# Schizosaccharomyces pombe hse1 (Class E vacuolar protein-sorting machinery protein hse1)

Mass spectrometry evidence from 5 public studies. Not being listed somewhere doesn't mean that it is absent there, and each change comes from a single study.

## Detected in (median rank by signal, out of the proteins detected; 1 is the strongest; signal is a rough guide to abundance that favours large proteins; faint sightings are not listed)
* cultured cells | rank 1800 of 3000 (2 studies, 1500 to 2000)

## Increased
* fission yeast p41-nmt1:slp1 cells grown in EMM; thiamine (3 h, slp1 repression) vs no thiamine (3 h): 2× (n=4)
* fission yeast p41-nmt1:slp1 cells grown in EMM; thiamine (4 h, slp1 repression) vs 0 h: 2.4× (n=4)
* fission yeast p41-nmt1:slp1 cells grown in EMM; thiamine (5 h, slp1 repression) vs 0 h: 2.7× (n=4)
* fission yeast p41-nmt1:slp1 cells grown in EMM; thiamine (6 h, slp1 repression) vs 0 h: 2.8× (n=4)
* Schizosaccharomyces pombe whole-cell lysates; phosphate-free medium for 4 h vs before starvation: 1.4×
* Schizosaccharomyces pombe whole-cell lysates; phosphate-free medium for 8 h vs before starvation: 1.9×
* Schizosaccharomyces pombe whole-cell lysates; phosphate-free medium for 12 h vs before starvation: 2×
* Schizosaccharomyces pombe whole-cell lysates; phosphate-free medium for 24 h vs before starvation: 2×

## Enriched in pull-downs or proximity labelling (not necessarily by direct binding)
* anti-GFP pull-downs from fission yeast cells; Hap2-GFP pull-down vs untagged control: quantified only in Hap2-GFP bait (n=3)